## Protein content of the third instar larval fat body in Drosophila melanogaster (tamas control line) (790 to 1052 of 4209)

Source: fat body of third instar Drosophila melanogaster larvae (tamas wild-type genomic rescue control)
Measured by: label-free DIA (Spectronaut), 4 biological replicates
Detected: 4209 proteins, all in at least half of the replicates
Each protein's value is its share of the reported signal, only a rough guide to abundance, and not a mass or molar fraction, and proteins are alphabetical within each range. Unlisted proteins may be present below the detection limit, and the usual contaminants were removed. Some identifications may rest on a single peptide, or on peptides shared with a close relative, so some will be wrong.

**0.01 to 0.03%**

| gene | protein |
| --- | --- |
| Abcd3 | Peroxisomal membrane protein 70 kDa, isoform C |
| Acox57D-d | Acyl-coenzyme A oxidase |
| AdSL | Adenylosuccinate lyase |
| ALiX | ALG-2 interacting protein X |
| alpha-PheRS | Phenylalanine--tRNA ligase alpha subunit |
| anon-WO0172774.138 | GM09977p |
| Ar4 | LD24696p |
| ArgRS | Probable arginine--tRNA ligase, cytoplasmic |
| Atg8b | Autophagy-related 8b, isoform A |
| atl | Atlastin |
| ATPsynB | ATP synthase subunit b, mitochondrial |
| BcDNA:AT13707 | Uncharacterized protein, isoform E |
| BcDNA:RH27395 | Uncharacterized protein, isoform N |
| boca | LDLR chaperone boca |
| bur | Glutamine amidotransferase |
| Ccp84Ag | Ccp84Ag |
| CCT1 | T-complex protein 1 subunit alpha |
| CG1735 | Membrane-bound notch regulator, isoform I |
| CG30022;CG30023 | Persulfide dioxygenase ETHE1, mitochondrial |
| CG8446-RE | FI15274p1 |
| CG9132 | NECAP-like protein CG9132 |
| CK02656 | Uncharacterized protein, isoform B |
| cl | Thioredoxin domain-containing protein 17 |
| Clc | Clathrin light chain |
| ClpX | Caseinolytic protease chaperone subunit, isoform C |
| clu | Protein clueless |
| Cnx99A | Calnexin 99A, isoform A |
| colt | Congested-like trachea protein |
| cora | Protein 4.1 homolog |
| Crk | Adapter molecule Crk |
| Cse1 | Exportin-2 |
| Cyp309a1 | Probable cytochrome P450 309a1 |
| Cyp9b1 | Cytochrome P450 9b1 |
| Cyp9c1 | Cytochrome P450 9c1 |
| Dad1 | Dolichyl-diphosphooligosaccharide--protein glycosyltransferase subunit DAD1 |
| Dci | Dodecenoyl-CoA delta-isomerase |
| deltaCOP | Coatomer subunit delta |
| DhpD | Guanine deaminase |
| Dhrs4 | Dehydrogenase/reductase 4 |
| Dmel\CG10353 | Anoctamin |
| Dmel\CG10467 | Aldose 1-epimerase |
| Dmel\CG10916 | LD46221p |
| Dmel\CG11241 | Alanine--glyoxylate aminotransferase 2, mitochondrial |
| Dmel\CG11309 | GH24315p |
| Dmel\CG11980 | Uncharacterized protein, isoform B |
| Dmel\CG1309 | GH07444p |
| Dmel\CG13887 | Endoplasmic reticulum transmembrane protein |
| Dmel\CG15717 | CG15717-PA |
| Dmel\CG15784 | IP13321p |
| Dmel\CG1648 | GH20817p |
| Dmel\CG17593 | Coiled-coil domain-containing protein 47 |
| Dmel\CG18135 | Glycerophosphocholine phosphodiesterase |
| Dmel\CG2246 | Uncharacterized protein, isoform J |
| Dmel\CG2915 | Zinc carboxypeptidase A 1 |
| Dmel\CG31937 | IP05441p |
| Dmel\CG3270 | FAD-dependent oxidoreductase domain-containing protein 1 |
| Dmel\CG3534 | Xylulose kinase |
| Dmel\CG42846 | Uncharacterized protein |
| Dmel\CG4592 | Enoyl-CoA delta isomerase 1, mitochondrial |
| Dmel\CG6567 | palmitoyl-protein hydrolase |
| Dmel\CG6638 | Butyryl-CoA dehydrogenase |
| Dmel\CG6910 | Inositol oxygenase |
| Dmel\CG8507 | LD29322p |
| Dmel\CG8993 | GEO01508p1 |
| Dmel\CG9498 | FI04444p |
| Drat | CG1600-PA |
| Eb1 | Microtubule-associated protein RP/EB family member 1 |
| Ect3 | Beta-galactosidase |
| egr | Tumor necrosis factor family member eiger |
| eIF3e | Eukaryotic translation initiation factor 3 subunit E |
| eIF3h | Eukaryotic translation initiation factor 3 subunit H |
| eIF3j | Eukaryotic translation initiation factor 3 subunit J |
| EMC1 | ER membrane protein complex subunit 1 |
| EndoGI | Endonuclease G inhibitor, isoform A |
| epsilonCOP | Coatomer subunit epsilon |
| ERp44 | Endoplasmic reticulum protein 44, isoform A |
| Fundc1 | RE45833p |
| GC1 | Glutamate carrier 1, isoform A |
| Gnpda | Glucosamine-6-phosphate deaminase |
| Grx1 | Glutaredoxin-2, mitochondrial |
| GstD3 | Inactive glutathione S-transferase D3 |
| GstE3 | FI01423p |
| GstE7 | Glutathione S transferase E7 |
| GstE9 | Glutathione S transferase E9 |
| Hex-A | Phosphotransferase |
| His3.3A/His3.3B/His3 | Histone H3.3A |
| Hrb27C | Heterogeneous nuclear ribonucleoprotein 27C |
| Hrb87F | Heterogeneous nuclear ribonucleoprotein 87F |
| Idgf1 | Chitinase-like protein Idgf1 |
| Idgf2 | Chitinase-like protein Idgf2 |
| Idh3b | Isocitric dehydrogenase subunit beta |
| Ifrd1 | Interferon-related developmental regulator 1 |
| jagn | Protein jagunal |
| Khc | Kinesin heavy chain |
| kra | Protein krasavietz |
| kraken | Probable serine hydrolase |
| Lam | Lamin Dm0 |
| LanB2 | Laminin subunit gamma-1 |
| Lnpk | Endoplasmic reticulum junction formation protein lunapark |
| LysRS | Lysine--tRNA ligase |
| mbf1 | Multiprotein bridging factor 1, isoform E |
| Mct1 | EG:103B4.3 protein |
| mEFTs | Elongation factor Ts, mitochondrial |
| mEFTu1 | Elongation factor Tu |
| Mlc-c | Myosin-2 essential light chain |
| mt:CoI | Cytochrome c oxidase subunit 1 |
| ND-B12 | Complex I-B12 |
| ND-B14.5A | Complex I-B14.5a |
| ND-B16.6 | NADH dehydrogenase [ubiquinone] 1 alpha subcomplex subunit 13 |
| ND-B17 | Complex I-B17 |
| ND-B22 | NADH dehydrogenase [ubiquinone] 1 beta subcomplex subunit 9 |
| ND-SGDH | Complex I-SGDH |
| Neb-cGP | Neb-cGP, isoform A |
| nebu | Nebulosa, isoform A |
| NimB3 | GEO11169p1 |
| Npc2a | NPC intracellular cholesterol transporter 2 homolog a |
| nrv1 | Sodium/potassium-transporting ATPase subunit beta-1 |
| p24-1 | P24-related-1, isoform A |
| Pal1 | Peptidylamidoglycolate lyase |
| Patr-1 | Protein associated with topo II related-1, isoform A |
| Pcd | Pterin-4-alpha-carbinolamine dehydratase |
| Pect | CTP:phosphoethanolamine cytidylyltransferase |
| pepCG10602 | Leukotriene A(4) hydrolase |
| Pfk | ATP-dependent 6-phosphofructokinase |
| Pgm2a | Phosphoglucomutase 2a |
| Phyhd1 | Uncharacterized protein |
| Pih1D1 | PIH1 domain containing 1, isoform D |
| pix | Protein Pixie |
| Pp2A-29B | Serine/threonine-protein phosphatase PP2A 65 kDa regulatory subunit |
| Ppn | Papilin |
| Prosbeta2 | Proteasome subunit beta |
| Prosbeta3 | Proteasome subunit beta type-3 |
| Prosbeta7 | Proteasome subunit beta type-4 |
| prtp | Thioredoxin domain-containing protein 5 homolog |
| psidin | Phagocyte signaling-impaired protein |
| rin | AT27578p |
| RpL32 | Large ribosomal subunit protein eL32 |
| Rpn11 | 26S proteasome non-ATPase regulatory subunit 14 |
| Rpn7 | 26S proteasome non-ATPase regulatory subunit 6 |
| RpS24 | 40S ribosomal protein S24 |
| rush | Pleckstrin homology domain-containing family F member 1 homolog |
| Scamp | Secretory carrier-associated membrane protein |
| Scp2 | Calcium-binding protein |
| SdhB | Succinate dehydrogenase [ubiquinone] iron-sulfur subunit, mitochondrial |
| sds22 | GH07711p |
| Sec24CD | Secretory 24CD, isoform C |
| Sec63 | RE14391p |
| shop | Sulfite oxidase, mitochondrial |
| Snx6 | Sorting nexin 6, isoform B |
| SrpRalpha | Signal recognition particle receptor subunit alpha homolog |
| Ssadh | Succinate-semialdehyde dehydrogenase |
| Stam | Jak pathway signal transduction adaptor molecule |
| Surf4 | Surfeit locus protein 4 homolog |
| svr | Carboxypeptidase D |
| Syb | Synaptobrevin |
| Tim14 | Mitochondrial import inner membrane translocase subunit TIM14 |
| Trap1 | Heat shock protein 75 kDa, mitochondrial |
| Trp1 | Translocation protein SEC62 |
| Txl | AT08565p |
| Uch-L5 | Ubiquitin carboxyl-terminal hydrolase |
| Ufm1 | Ubiquitin-fold modifier 1 |
| Ugt35A1 | LD21102p |
| Usp5 | Ubiquitin carboxyl-terminal hydrolase |
| v | Tryptophan 2,3-dioxygenase |
| Vha13 | V-type proton ATPase subunit G |
| Vha36-1 | V-type proton ATPase subunit D 1 |
| wdp | Protein windpipe |
| whd | Carnitine O-palmitoyltransferase |
| YME1L | ATP-dependent zinc metalloprotease YME1L |
| zda | Peptidylprolyl isomerase |
| zip | Zipper, isoform F |

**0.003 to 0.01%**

| gene | name |
| --- | --- |
| Acox57D-p | Acyl-coenzyme A oxidase |
| Adss | Adenylosuccinate synthetase |
| Afg3l2 | AFG3 like matrix AAA peptidase subunit 2, isoform A |
| alphaSnap | Alpha-soluble NSF attachment protein |
| AnxB11 | Annexin B11 |
| Arpc4 | Actin-related protein 2/3 complex subunit 4 |
| Atg3 | Autophagy-related 3 |
| baf | Barrier-to-autointegration factor |
| Baldspot | Very long chain fatty acid elongase 6 |
| bcn92 | LYR motif-containing protein 4 homolog |
| betaTub60D | Tubulin beta-3 chain |
| bez | GH19047p |
| BVR | TA01656p1 |
| CAH3 | Carbonic anhydrase 3, isoform A |
| capt | Adenylyl cyclase-associated protein |
| CG10727 | Uncharacterized protein, isoform A |
| CG14286 | UPF0488 protein CG14286 |
| CG1598 | ATPase ASNA1 homolog |
| CG8635 | Zinc finger CCCH domain-containing protein 15 homolog |
| CkIIalpha | Casein kinase II subunit alpha |
| clt | Cricklet |
| Cyp6d2 | Probable cytochrome P450 6d2 |
| Cyp9f2 | Probable cytochrome P450 9f2 |
| CysRS | Cysteine--tRNA ligase, cytoplasmic |
| Daao2 | D-amino acid oxidase 2, isoform A |
| Dic1 | BcDNA.GH02431 |
| Dmel\CG11811 | Guanylate kinase |
| Dmel\CG1407 | Palmitoyltransferase |
| Dmel\CG17734 | GEO12665p1 |
| Dmel\CG18477 | LP15124p |
| Dmel\CG34132 | Mitochondrial import inner membrane translocase subunit |
| Dmel\CG5577 | GH10306p |
| Dmel\CG6195 | AT06125p |
| Dmel\CG8003 | LD35289p |
| Dmel\CG8080 | NAD kinase 2, mitochondrial |
| Dmel\CG8128 | FI03680p |
| Dmel\CG9259 | IP12580p1 |
| Dmel\CG9953 | Serine protease K12H4.7 |
| dUTPase | Deoxyuridine 5'-triphosphate nucleotidohydrolase |
| EG:103E12.2 | GH18858p |
| EG:140G11.5 | Thioredoxin domain-containing protein 17 |
| EG:22E5.5 | SD06560p |
| eIF2A | Eukaryotic translation initiation factor 2A |
| Fkbp39 | 39 kDa FK506-binding nuclear protein |
| Galt | Probable galactose-1-phosphate uridylyltransferase |
| GCS2beta | Glucosidase 2 subunit beta |
| Ggamma1 | Guanine nucleotide-binding protein subunit gamma-1 |
| Gp150 | Gp150, isoform E |
| hll | Long-chain-fatty-acid--CoA ligase heimdall |
| Hsp68 | Heat shock protein 68 |
| iPLA2-VIA | Phospholipase A(2) |
| jdp | J domain-containing protein |
| Marc | FI02892p |
| MetRS | Methionine--tRNA ligase, cytoplasmic |
| Mettl2 | tRNA N(3)-methylcytidine methyltransferase Mettl2 |
| mino | BcDNA.GH07066 |
| mRpL30 | 39S ribosomal protein L30, mitochondrial |
| mt:ATPase8 | ATP synthase protein 8 |
| mt:ND1 | NADH-ubiquinone oxidoreductase chain 1 |
| NAT1 | NAT1, isoform D |
| ND-B17.2 | NADH dehydrogenase [ubiquinone] 1 alpha subcomplex subunit 12 |
| Nepl21 | Neprilysin-like 21 |
| Nrd1 | FI23714p1 |
| Nup358 | E3 SUMO-protein ligase RanBP2 |
| ox | Cytochrome b-c1 complex subunit 9 |
| path | Proton-coupled amino acid transporter-like protein pathetic |
| Pepck1 | Phosphoenolpyruvate carboxykinase [GTP] |
| Pfdn2 | Probable prefoldin subunit 2 |
| Pisd | Phosphatidylserine decarboxylase proenzyme, mitochondrial |
| Pld3 | GM01519p |
| PPO1 | tyrosinase |
| primo-1 | Low molecular weight phosphotyrosine protein phosphatase 1 |
| Prx4 | thioredoxin-dependent peroxiredoxin |
| ps | RNA-binding protein Pasilla |
| pyd3 | Beta-alanine synthase |
| Rab18 | GH11193p |
| Rab32 | Ras-related protein Rab |
| Rac1 | Ras-related protein Rac1 |
| RpL18A | Large ribosomal subunit protein eL20 |
| Rpn10 | 26S proteasome non-ATPase regulatory subunit 4 |
| Rpn12 | 26S proteasome non-ATPase regulatory subunit 8 |
| ry | Xanthine dehydrogenase |
| Sec22 | EG:34F3.8 protein |
| shrb | Charged multivesicular body protein 4 |
| Srp54k | Signal recognition particle 54 kDa protein |
| Srp72 | Signal recognition particle subunit SRP72 |
| sturkopf | Lipid droplet-associated hydrolase |
| Uggt | UDP-glucose:glycoprotein glucosyltransferase |
| Ugt303B1 | IP12025p |
| Vamp7 | Vesicle-associated membrane protein 7 |
| vib | MIP08680p |
| Vps13 | Intermembrane lipid transfer protein Vps13 |